# CTBP1, C-terminal binding protein 1, Bos taurus

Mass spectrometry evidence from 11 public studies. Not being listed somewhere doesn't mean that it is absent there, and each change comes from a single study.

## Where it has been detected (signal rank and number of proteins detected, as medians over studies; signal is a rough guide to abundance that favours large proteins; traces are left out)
granulosa cells — no. 820 of 4100 (1 study)
MDBK cells — no. 980 of 3100 (1 study)
MDBK cells (Bos taurus with Caprine alphaherpesvirus 1) — no. 1000 of 3100 (1 study)
arcuate nucleus — no. 1300 of 4300 (1 study)
anterior pituitary — no. 1200 of 3800 (1 study)
cerebral cortex — no. 830 of 1200 (1 study)
submandibular gland — no. 1400 of 3100 (1 study)
kidney — no. 1800 of 5200 (1 study)
cumulus cells — no. 1200 of 2100 (1 study)
testis — no. 1700 of 4400 (1 study)
rumen epithelium — no. 1500 of 3000 (1 study)
myoblasts — no. 3100 of 4800 (1 study)